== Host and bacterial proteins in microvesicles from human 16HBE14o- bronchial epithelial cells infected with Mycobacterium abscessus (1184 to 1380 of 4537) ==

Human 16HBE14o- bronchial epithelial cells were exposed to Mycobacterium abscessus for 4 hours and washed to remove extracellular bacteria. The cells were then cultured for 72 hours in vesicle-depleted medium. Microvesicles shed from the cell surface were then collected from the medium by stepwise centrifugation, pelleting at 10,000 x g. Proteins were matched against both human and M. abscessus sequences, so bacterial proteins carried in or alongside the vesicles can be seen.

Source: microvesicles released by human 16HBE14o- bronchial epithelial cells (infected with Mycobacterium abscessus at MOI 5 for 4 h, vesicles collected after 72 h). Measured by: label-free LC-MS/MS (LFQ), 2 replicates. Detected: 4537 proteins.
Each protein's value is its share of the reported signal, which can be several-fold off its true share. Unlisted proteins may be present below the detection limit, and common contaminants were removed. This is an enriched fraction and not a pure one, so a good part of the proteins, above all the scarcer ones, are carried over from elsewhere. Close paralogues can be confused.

1184. MAB_2010, Purine nucleoside phosphorylase from Mycobacteroides abscessus — 0.013%
1185. ERCC6L, DNA excision repair protein ERCC-6-like from Homo sapiens — 0.013%, found in 1 of 2, known location: chromosome and centromere
1186. MAB_4672c, Probable ABC transporter, permease protein from Mycobacteroides abscessus — 0.013%
1187. COPA, Coatomer subunit alpha from Homo sapiens — 0.013%, known location: cytoplasm and Golgi
1188. dapA, 4-hydroxy-tetrahydrodipicolinate synthase from Mycobacteroides abscessus — 0.013%
1189. MAB_1342, Probable fatty-acid-CoA ligase FadD from Mycobacteroides abscessus — 0.013%, found in 1 of 2
1190. MAB_4117c, Membrane protein, MmpS family from Mycobacteroides abscessus — 0.013%
1191. MGST3, Glutathione S-transferase 3, mitochondrial from Homo sapiens — 0.013%, known location: mitochondrion
1192. MAB_3676, succinate dehydrogenase from Mycobacteroides abscessus — 0.013%
1193. MAB_3698, ABC transporter, ATP-binding protein from Mycobacteroides abscessus — 0.013%
1194. PSMC4, 26S proteasome regulatory subunit 6B from Homo sapiens — 0.013%, known location: cytoplasm and nucleus
1195. TXNDC17, Thioredoxin domain-containing protein 17 from Homo sapiens — 0.013%, known location: cytoplasm
1196. ilvD, Dihydroxy-acid dehydratase from Mycobacteroides abscessus — 0.013%
1197. DTYMK, Thymidylate kinase from Homo sapiens — 0.013%
1198. MCM3, DNA replication licensing factor MCM3 from Homo sapiens — 0.013%, known location: nucleus and chromosome
1199. SUCLG1, Succinate--CoA ligase [ADP/GDP-forming] subunit alpha, mitochondrial from Homo sapiens — 0.013%, known location: mitochondrion
1200. MAB_4094c, Probable 3-hydroxybutyryl-CoA dehydrogenase from Mycobacteroides abscessus — 0.013%
1201. MBOAT7, Membrane-bound acylglycerophosphatidylinositol O-acyltransferase MBOAT7 from Homo sapiens — 0.013%, known location: endoplasmic reticulum
1202. psd, Phosphatidylserine decarboxylase proenzyme from Mycobacteroides abscessus — 0.013%, known location: cell membrane
1203. MAB_2741, DUF5666 domain-containing protein from Mycobacteroides abscessus — 0.013%
1204. TAX1BP3, Tax1-binding protein 3 from Homo sapiens — 0.013%, known location: cytoplasm and nucleus
1205. CHMP4B, Charged multivesicular body protein 4b from Homo sapiens — 0.013%, known location: cytoplasm and cytosol
1206. MAB_4253, DUF4878 domain-containing protein from Mycobacteroides abscessus — 0.013%
1207. PFKL, ATP-dependent 6-phosphofructokinase, liver type from Homo sapiens — 0.013%, known location: cytoplasm
1208. TBCA, Tubulin-specific chaperone A from Homo sapiens — 0.013%, known location: cytoplasm and cytoskeleton
1209. SCAMP2, Secretory carrier-associated membrane protein 2 from Homo sapiens — 0.013%, known location: Golgi and recycling endosome membrane
1210. gatA, Glutamyl-tRNA(Gln) amidotransferase subunit A from Mycobacteroides abscessus — 0.013%
1211. ACO2, Aconitate hydratase, mitochondrial from Homo sapiens — 0.013%, known location: mitochondrion
1212. MAB_1932c, Probable chaperone protein HchA (Hsp31) from Mycobacteroides abscessus — 0.013%
1213. MAB_2785, PASTA domain-containing protein from Mycobacteroides abscessus — 0.013%
1214. PABPC4, Polyadenylate-binding protein from Homo sapiens — 0.013%
1215. MAB_1840c, Beta-glucanase from Mycobacteroides abscessus — 0.013%
1216. CYB5R1, NADH-cytochrome b5 reductase 1 from Homo sapiens — 0.013%, known location: membrane
1217. TMOD3, Tropomodulin-3 from Homo sapiens — 0.013%, known location: cytoplasm and cytoskeleton
1218. UBE2M, NEDD8-conjugating enzyme Ubc12 from Homo sapiens — 0.013%
1219. SQOR, Sulfide:quinone oxidoreductase, mitochondrial from Homo sapiens — 0.013%, known location: mitochondrion
1220. MAB_3527, Transcriptional regulator, TetR family from Mycobacteroides abscessus — 0.013%
1221. MRPS16, Small ribosomal subunit protein bS16m from Homo sapiens — 0.013%, found in 1 of 2, known location: mitochondrion
1222. THBS1, Thrombospondin-1 from Homo sapiens — 0.013%, known location: secreted and cell surface
1223. MAB_0503, Probable UDP-glucose 4-epimerase GalE1 from Mycobacteroides abscessus — 0.013%
1224. MAB_3588, acyl-CoA oxidase from Mycobacteroides abscessus — 0.013%
1225. ARL1, ADP-ribosylation factor-like protein 1 from Homo sapiens — 0.013%, known location: Golgi and membrane
1226. CTSD, Cathepsin D from Homo sapiens — 0.013%, known location: lysosome and melanosome
1227. ANXA7, Annexin A7 from Homo sapiens — 0.012%
1228. carB, Carbamoyl phosphate synthase large chain from Mycobacteroides abscessus — 0.012%
1229. DNMT1, DNA (cytosine-5)-methyltransferase 1 from Homo sapiens — 0.012%, known location: nucleus
1230. TM9SF2, Transmembrane 9 superfamily member 2 from Homo sapiens — 0.012%, known location: endosome membrane and Golgi
1231. PSMD11, 26S proteasome non-ATPase regulatory subunit 11 from Homo sapiens — 0.012%, known location: nucleus and cytoplasm
1232. IFIT3, Interferon-induced protein with tetratricopeptide repeats 3 from Homo sapiens — 0.012%, known location: cytoplasm and mitochondrion
1233. UPF1, Regulator of nonsense transcripts 1 from Homo sapiens — 0.012%, known location: cytoplasm and p-body
1234. PYGB, Glycogen phosphorylase, brain form from Homo sapiens — 0.012%
1235. MAB_1529c, FAS1-like dehydratase domain-containing protein from Mycobacteroides abscessus — 0.012%
1236. ABCF1, ATP-binding cassette sub-family F member 1 from Homo sapiens — 0.012%, known location: cytoplasm and nucleus
1237. MAB_4675c, Acyl-protein synthetase from Mycobacteroides abscessus — 0.012%
1238. SRPRB, Signal recognition particle receptor subunit beta from Homo sapiens — 0.012%, known location: endoplasmic reticulum
1239. MAB_1195, Cystathionine beta-synthase from Mycobacteroides abscessus — 0.012%
1240. FKBP3, Peptidyl-prolyl cis-trans isomerase FKBP3 from Homo sapiens — 0.012%, known location: nucleus
1241. purH, Bifunctional purine biosynthesis protein PurH from Mycobacteroides abscessus — 0.012%
1242. MAB_3998, DUF1254 domain-containing protein from Mycobacteroides abscessus — 0.012%
1243. UQCRB, Cytochrome b-c1 complex subunit 7 from Homo sapiens — 0.012%, known location: mitochondrion
1244. MAB_2860c, Deazaflavin-dependent nitroreductase from Mycobacteroides abscessus — 0.012%
1245. MAB_0171, UDP-galactofuranosyl transferase GlfT2 from Mycobacteroides abscessus — 0.012%
1246. DHX15, ATP-dependent RNA helicase DHX15 from Homo sapiens — 0.012%, known location: nucleus and nucleolus
1247. LIMA1, LIM domain and actin-binding protein 1 from Homo sapiens — 0.012%, known location: cytoplasm and cell junction
1248. SRP9, Signal recognition particle 9 kDa protein from Homo sapiens — 0.012%, known location: cytoplasm
1249. lysS, Lysine--tRNA ligase from Mycobacteroides abscessus — 0.012%
1250. CYBA, Cytochrome b-245 light chain from Homo sapiens — 0.012%, known location: cell membrane
1251. SLC25A24, Mitochondrial adenyl nucleotide antiporter SLC25A24 from Homo sapiens — 0.012%, known location: mitochondrion
1252. FUBP1, Far upstream element-binding protein 1 from Homo sapiens — 0.012%, known location: nucleus
1253. TARDBP, TAR DNA-binding protein 43 from Homo sapiens — 0.012%, known location: nucleus and cytoplasm
1254. CLNS1A, Methylosome subunit pICln from Homo sapiens — 0.012%, known location: cytoplasm and cytosol
1255. SUN1, SUN domain-containing protein 1 from Homo sapiens — 0.012%, known location: nucleus
1256. SMCHD1, Structural maintenance of chromosomes flexible hinge domain-containing protein 1 from Homo sapiens — 0.012%, known location: chromosome
1257. FBL, rRNA 2'-O-methyltransferase fibrillarin from Homo sapiens — 0.012%, known location: nucleus and nucleolus
1258. MAB_4012c, Transmembrane protein from Mycobacteroides abscessus — 0.012%
1259. EIF3E, Eukaryotic translation initiation factor 3 subunit E from Homo sapiens — 0.012%, known location: cytoplasm and nucleus
1260. TRAP1, Heat shock protein 75 kDa, mitochondrial from Homo sapiens — 0.012%, known location: mitochondrion
1261. APEH, Acylamino-acid-releasing enzyme from Homo sapiens — 0.012%, known location: cytoplasm
1262. TUBB3, Tubulin beta-3 chain from Homo sapiens — 0.012%, known location: cytoplasm and cytoskeleton
1263. DPP3, Dipeptidyl peptidase 3 from Homo sapiens — 0.012%, known location: cytoplasm and cytosol
1264. YWHAH, 14-3-3 protein eta from Homo sapiens — 0.012%
1265. UBE2L3, Ubiquitin-conjugating enzyme E2 L3 from Homo sapiens — 0.012%, known location: nucleus and cytoplasm
1266. PTPN1, Tyrosine-protein phosphatase non-receptor type 1 from Homo sapiens — 0.012%, known location: endoplasmic reticulum
1267. EIF1AX/EIF1AY, Eukaryotic translation initiation factor 1A, X-chromosomal from Homo sapiens — 0.012%, known location: cytoplasm
1268. MAB_1940c, Integral membrane protein from Mycobacteroides abscessus — 0.012%
1269. MAB_3800c, Glutamate dehydrogenase from Mycobacteroides abscessus — 0.012%
1270. MAB_2157, Probable acyl-[acyl-carrier protein] desaturase from Mycobacteroides abscessus — 0.012%
1271. MAB_2405, BFN domain-containing protein from Mycobacteroides abscessus — 0.012%
1272. MAB_3139c, Polyketide cyclase / dehydrase and lipid transport from Mycobacteroides abscessus — 0.012%
1273. ftsY, Signal recognition particle receptor FtsY from Mycobacteroides abscessus — 0.012%
1274. MAB_1375, Trehalose import ATP-binding protein SugC from Mycobacteroides abscessus — 0.012%
1275. proC, Pyrroline-5-carboxylate reductase from Mycobacteroides abscessus — 0.012%
1276. ppk, Polyphosphate kinase from Mycobacteroides abscessus — 0.012%
1277. secA, Protein translocase subunit SecA from Mycobacteroides abscessus — 0.012%
1278. SOD1, Superoxide dismutase [Cu-Zn] from Homo sapiens — 0.012%, known location: cytoplasm and nucleus
1279. DDX1, ATP-dependent RNA helicase DDX1 from Homo sapiens — 0.012%, known location: nucleus and cytoplasm
1280. PSMD7, 26S proteasome non-ATPase regulatory subunit 7 from Homo sapiens — 0.012%
1281. OSTF1, Osteoclast-stimulating factor 1 from Homo sapiens — 0.012%, known location: cytoplasm
1282. MAB_4486, 3-hydroxyisobutyrate dehydrogenase from Mycobacteroides abscessus — 0.012%
1283. MAB_1187c, 3-hydroxyisobutyryl-CoA hydrolase from Mycobacteroides abscessus — 0.012%
1284. MAB_1906, Pyridoxamine 5'-phosphate oxidase-related from Mycobacteroides abscessus — 0.012%
1285. CKAP4, Cytoskeleton-associated protein 4 from Homo sapiens — 0.012%, known location: endoplasmic reticulum and cell membrane
1286. USP5, Ubiquitin carboxyl-terminal hydrolase 5 from Homo sapiens — 0.012%, known location: cytoplasm and stress granule
1287. PSMB5, Proteasome subunit beta type-5 from Homo sapiens — 0.012%, known location: cytoplasm and nucleus
1288. APMAP, Adipocyte plasma membrane-associated protein from Homo sapiens — 0.012%, known location: membrane
1289. EIF4E, Eukaryotic translation initiation factor 4E from Homo sapiens — 0.012%, known location: cytoplasm and p-body
1290. AP2B1, AP-2 complex subunit beta from Homo sapiens — 0.012%, known location: cell membrane and membrane
1291. SBDS, Ribosome maturation protein SBDS from Homo sapiens — 0.012%, known location: cytoplasm and nucleus
1292. DDB1, DNA damage-binding protein 1 from Homo sapiens — 0.012%, known location: cytoplasm and nucleus
1293. IDH2, Isocitrate dehydrogenase [NADP], mitochondrial from Homo sapiens — 0.012%, known location: mitochondrion
1294. DSP, Desmoplakin from Homo sapiens — 0.012%, known location: cell junction and desmosome
1295. ERLIN2, Erlin-2 from Homo sapiens — 0.012%, known location: endoplasmic reticulum
1296. EWSR1, RNA-binding protein EWS from Homo sapiens — 0.012%, known location: nucleus and cytoplasm
1297. thrS, Threonine--tRNA ligase from Mycobacteroides abscessus — 0.012%, known location: cytoplasm
1298. asd, Aspartate-semialdehyde dehydrogenase from Mycobacteroides abscessus — 0.012%
1299. RRM2, Ribonucleoside-diphosphate reductase subunit M2 from Homo sapiens — 0.012%, known location: cytoplasm and nucleus
1300. EIF3F, Eukaryotic translation initiation factor 3 subunit F from Homo sapiens — 0.012%, known location: cytoplasm
1301. MAB_1869c, Probable zinc-dependent alcohol dehydrogenase AdhE2 from Mycobacteroides abscessus — 0.012%
1302. EGFR, Epidermal growth factor receptor from Homo sapiens — 0.012%, known location: cell membrane and endoplasmic reticulum
1303. ESD, S-formylglutathione hydrolase from Homo sapiens — 0.012%, known location: cytoplasm and cytoplasmic vesicle
1304. KRAS, GTPase KRas from Homo sapiens — 0.012%, known location: cell membrane and endomembrane system
1305. LRPPRC, Leucine-rich PPR motif-containing protein, mitochondrial from Homo sapiens — 0.012%, known location: mitochondrion and nucleus
1306. ARPC1B, Actin-related protein 2/3 complex subunit 1B from Homo sapiens — 0.012%, known location: cytoplasm and cytoskeleton
1307. MAB_0218c, Type 2A encapsulin shell protein SrpI-like domain-containing protein from Mycobacteroides abscessus — 0.012%
1308. zwf, Glucose-6-phosphate 1-dehydrogenase from Mycobacteroides abscessus — 0.012%
1309. LYPLA1, Acyl-protein thioesterase 1 from Homo sapiens — 0.012%, known location: cytoplasm and cell membrane
1310. UQCRH, Cytochrome b-c1 complex subunit 6, mitochondrial from Homo sapiens — 0.012%, known location: mitochondrion
1311. UGP2, UTP--glucose-1-phosphate uridylyltransferase from Homo sapiens — 0.012%, known location: cytoplasm
1312. UBA2, SUMO-activating enzyme subunit 2 from Homo sapiens — 0.012%, known location: cytoplasm and nucleus
1313. MAT2A, S-adenosylmethionine synthase isoform type-2 from Homo sapiens — 0.012%
1314. MAB_2679, Uncharacterized protein from Mycobacteroides abscessus — 0.012%
1315. MAB_3323c, Acetolactate synthase from Mycobacteroides abscessus — 0.012%
1316. def, Peptide deformylase from Mycobacteroides abscessus — 0.012%
1317. MARS1, Methionine--tRNA ligase, cytoplasmic from Homo sapiens — 0.012%, known location: cytoplasm and cytosol
1318. gcvT, Aminomethyltransferase from Mycobacteroides abscessus — 0.012%
1319. TRA2B, Transformer-2 protein homolog beta from Homo sapiens — 0.012%, known location: nucleus
1320. DDX39A, ATP-dependent RNA helicase DDX39A from Homo sapiens — 0.012%, known location: nucleus and cytoplasm
1321. dnaJ, Chaperone protein DnaJ from Mycobacteroides abscessus — 0.012%
1322. MAB_1307c, Putative pterin-4-alpha-carbinolamine dehydratase from Mycobacteroides abscessus — 0.012%
1323. MAB_1987, Phospho-2-dehydro-3-deoxyheptonate aldolase from Mycobacteroides abscessus — 0.012%
1324. secF, Protein-export membrane protein SecF from Mycobacteroides abscessus — 0.012%
1325. TALDO1, Transaldolase from Homo sapiens — 0.012%, known location: nucleus and cytoplasm
1326. KPNA2, Importin subunit alpha-1 from Homo sapiens — 0.012%, known location: cytoplasm and nucleus
1327. MAB_1950, Branched-chain-amino-acid aminotransferase from Mycobacteroides abscessus — 0.012%
1328. H0YC42, Tumor protein D52 from Homo sapiens — 0.012%
1329. prcA, Proteasome subunit alpha from Mycobacteroides abscessus — 0.012%, known location: cytoplasm
1330. PGAM5, Serine/threonine-protein phosphatase PGAM5, mitochondrial from Homo sapiens — 0.012%, known location: mitochondrion
1331. gltX, Glutamate--tRNA ligase from Mycobacteroides abscessus — 0.012%, known location: cytoplasm
1332. MAB_4579c, NAD(P) transhydrogenase subunit alpha part 1 from Mycobacteroides abscessus — 0.012%
1333. VASP, Vasodilator-stimulated phosphoprotein from Homo sapiens — 0.012%, known location: cytoplasm and cytoskeleton
1334. MAB_4293, Fe-S oxidoreductase from Mycobacteroides abscessus — 0.012%
1335. EIF3L, Eukaryotic translation initiation factor 3 subunit L from Homo sapiens — 0.012%, known location: cytoplasm
1336. ALDH9A1, 4-trimethylaminobutyraldehyde dehydrogenase from Homo sapiens — 0.012%, known location: cytoplasm and cytosol
1337. MAB_0525c, Probable conserved lipoprotein LpqG from Mycobacteroides abscessus — 0.012%
1338. MAB_0411c, Anion transporter ATPase from Mycobacteroides abscessus — 0.011%
1339. SFXN3, Sideroflexin-3 from Homo sapiens — 0.011%, known location: mitochondrion
1340. SH3KBP1, SH3 domain-containing kinase-binding protein 1 from Homo sapiens — 0.011%, known location: cytoplasm and cytoskeleton
1341. GCN1, Stalled ribosome sensor GCN1 from Homo sapiens — 0.011%, known location: cytoplasm
1342. PDCD6IP, Programmed cell death 6-interacting protein from Homo sapiens — 0.011%, known location: cytoplasm and cytosol
1343. DLST, Dihydrolipoyllysine-residue succinyltransferase component of 2-oxoglutarate dehydrogenase complex, mitochondrial from Homo sapiens — 0.011%, known location: mitochondrion and nucleus
1344. CAST, Calpastatin from Homo sapiens — 0.011%
1345. FABP5, Fatty acid-binding protein 5 from Homo sapiens — 0.011%, known location: cytoplasm and nucleus
1346. CORO1C, Coronin-1C from Homo sapiens — 0.011%, known location: cell membrane and cell projection
1347. MAB_2420c, PknH-like extracellular domain-containing protein from Mycobacteroides abscessus — 0.011%
1348. MAB_2881c, Preprotein translocase subunit YajC from Mycobacteroides abscessus — 0.011%
1349. guaA, GMP synthase [glutamine-hydrolyzing] from Mycobacteroides abscessus — 0.011%
1350. RNH1, Ribonuclease inhibitor from Homo sapiens — 0.011%, known location: cytoplasm and nucleus
1351. ETFB, Electron transfer flavoprotein subunit beta from Homo sapiens — 0.011%, known location: mitochondrion
1352. MAB_0981c, Possible enoyl-CoA hydratase/isomerase from Mycobacteroides abscessus — 0.011%
1353. DDX19A, ATP-dependent RNA helicase DDX19A from Homo sapiens — 0.011%, known location: cytoplasm and nucleus
1354. FARSB, Phenylalanine--tRNA ligase beta subunit from Homo sapiens — 0.011%, known location: cytoplasm
1355. ATL3, Atlastin-3 from Homo sapiens — 0.011%, known location: endoplasmic reticulum
1356. PAFAH1B1, Platelet-activating factor acetylhydrolase IB subunit beta from Homo sapiens — 0.011%, known location: cytoplasm and cytoskeleton
1357. MAB_2711c, Probable methylmalonyl-CoA mutase large subunit from Mycobacteroides abscessus — 0.011%
1358. RBM39, RNA-binding protein 39 from Homo sapiens — 0.011%, known location: nucleus
1359. APRT, Adenine phosphoribosyltransferase from Homo sapiens — 0.011%, known location: cytoplasm
1360. VPS26A, Vacuolar protein sorting-associated protein 26A from Homo sapiens — 0.011%, known location: cytoplasm and endosome membrane
1361. EPHA2, Ephrin type-A receptor 2 from Homo sapiens — 0.011%, known location: cell membrane and cell projection
1362. purA, Adenylosuccinate synthetase from Mycobacteroides abscessus — 0.011%, known location: cytoplasm
1363. MAB_4444, MaoC-like domain-containing protein from Mycobacteroides abscessus — 0.011%
1364. ECHS1, Enoyl-CoA hydratase, mitochondrial from Homo sapiens — 0.011%, known location: mitochondrion
1365. PSMD12, 26S proteasome non-ATPase regulatory subunit 12 from Homo sapiens — 0.011%
1366. CBR1, Carbonyl reductase [NADPH] 1 from Homo sapiens — 0.011%, known location: cytoplasm
1367. GNAS, Guanine nucleotide-binding protein G(s) subunit alpha isoforms XLas from Homo sapiens — 0.011%, known location: cell membrane and apical cell membrane
1368. MAB_3942, N-acetyltransferase domain-containing protein from Mycobacteroides abscessus — 0.011%
1369. MAB_3512, Glutaredoxin-like protein from Mycobacteroides abscessus — 0.011%
1370. GSTK1, Glutathione S-transferase kappa 1 from Homo sapiens — 0.011%, known location: peroxisome
1371. MAB_4630, Tellurium resistance protein from Mycobacteroides abscessus — 0.011%
1372. ZC3HAV1, Zinc finger CCCH-type antiviral protein 1 from Homo sapiens — 0.011%, known location: cytoplasm and nucleus
1373. SNRNP200, U5 small nuclear ribonucleoprotein 200 kDa helicase from Homo sapiens — 0.011%, known location: nucleus
1374. CNPY2, Protein canopy homolog 2 from Homo sapiens — 0.011%, known location: endoplasmic reticulum
1375. CD274, Programmed cell death 1 ligand 1 from Homo sapiens — 0.011%, known location: cell membrane and early endosome membrane
1376. MAB_3991c, uroporphyrinogen-III C-methyltransferase from Mycobacteroides abscessus — 0.011%
1377. CSNK2A1/CSNK2A3, Casein kinase II subunit alpha from Homo sapiens — 0.011%, known location: nucleus
1378. HSD17B4, Peroxisomal multifunctional enzyme type 2 from Homo sapiens — 0.011%, known location: peroxisome
1379. MGA, MAX gene-associated protein from Homo sapiens — 0.011%, known location: nucleus
1380. MAB_2422c, PknH-like extracellular domain-containing protein from Mycobacteroides abscessus — 0.011%